**Saccharomyces cerevisiae TCB2 – Tricalbin-2**

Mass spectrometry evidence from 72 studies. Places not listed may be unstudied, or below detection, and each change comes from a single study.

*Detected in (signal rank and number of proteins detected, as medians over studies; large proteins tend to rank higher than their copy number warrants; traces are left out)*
cultured cells	rank 1200 of 3400 (59 studies, middle half 850 to 1700)

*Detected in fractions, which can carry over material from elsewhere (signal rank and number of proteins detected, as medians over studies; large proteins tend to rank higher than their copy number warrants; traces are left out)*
cultured cells, ER membranes, Rtn1 immunoisolation	rank 7 of 1600 (1 study)
cultured cells, ER membranes, Elo3 immunoisolation	rank 18 of 2100 (1 study)
cultured cells, carbonate-washed membranes	rank 38 of 2900 (1 study)
cultured cells, vacuolar membrane	rank 91 of 2600 (1 study)
cultured cells, crude membranes	rank 200 of 3500 (1 study)
cultured cells, nucleus	rank 300 of 3400 (1 study)
cultured cells, vacuoles	rank 190 of 1200 (3 studies, 160 to 330)
cultured cells, chromatin	rank 450 of 4300 (2 studies, 270 to 640)
cultured cells, insoluble fraction	rank 400 of 3000 (2 studies, 380 to 410)
cultured cells, pellet fraction (high molecular weight complexes)	rank 210 of 830 (1 study)
cultured cells, ribosomes	rank 330 of 1900 (1 study)
cultured cells, 1,000 g pellet	rank 570 of 3900 (1 study)
cultured cells, 3,000 g pellet	rank 650 of 3900 (1 study)
cultured cells, 6,000 g pellet	rank 710 of 4000 (1 study)
cultured cells, 12,000 g pellet	rank 690 of 3600 (1 study)
cultured cells, mitochondria	rank 760 of 3500 (2 studies, 400 to 1100)

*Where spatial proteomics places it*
endoplasmic reticulum	yeast cells

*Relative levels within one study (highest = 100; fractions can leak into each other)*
fractions of cultured cells: ER membranes, Rtn1 immunoisolation 100, carbonate-washed membranes 15, crude membranes 6, whole 2
fractions of cultured cells: 1,000 g pellet 100, 3,000 g pellet 90, 6,000 g pellet 65, 12,000 g pellet 54, down to 78,000 g pellet 1

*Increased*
Saccharomyces cerevisiae cells; 2 h recovery vs YPE growth, wild type: 1.7x (n=3)
Saccharomyces cerevisiae cells grown on synthetic minimal glucose medium for 24 h; PMR1 deletion vs wild type: 1.3x (n=3)

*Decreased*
clarified lysate of Saccharomyces cerevisiae BY4742 cells from log-phase culture; desiccated and rehydrated soluble fraction vs total lysate: 3.1x (n=3)

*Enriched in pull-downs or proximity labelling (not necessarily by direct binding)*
cobalt-affinity pull-downs from UV-irradiated Saccharomyces cerevisiae W303 cells; His-Hsc82 pull-down vs untagged strain pull-down: 5x (n=3)
cobalt-affinity pull-downs from UV-irradiated Saccharomyces cerevisiae W303 cells; His-Hsp90-Bpa pull-down vs untagged strain pull-down: 3.1x (n=3)

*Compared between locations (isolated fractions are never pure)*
high-speed sedimentation fractions of cross-linked lysate of Saccharomyces cerevisiae cells expressing Myc-tagged Tpk3; pellet vs supernatant fraction, unstressed: 8.2x higher (n=3)
Saccharomyces cerevisiae cells expressing Elo3 bait grown in SCD complete medium; Elo3-isolated ER membranes vs whole cell lysate: 23x higher (n=3)
Saccharomyces cerevisiae cells expressing Rtn1 bait grown in SCD complete medium; Rtn1-isolated ER membranes vs whole cell lysate: 24x higher (n=3)

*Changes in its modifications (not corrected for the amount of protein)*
S15 phosphorylation (P48231): Saccharomyces cerevisiae wild-type cells grown in synthetic dextrose complete medium; nitrogen starvation vs exponential growth, wild type: 1.6x higher (n=6)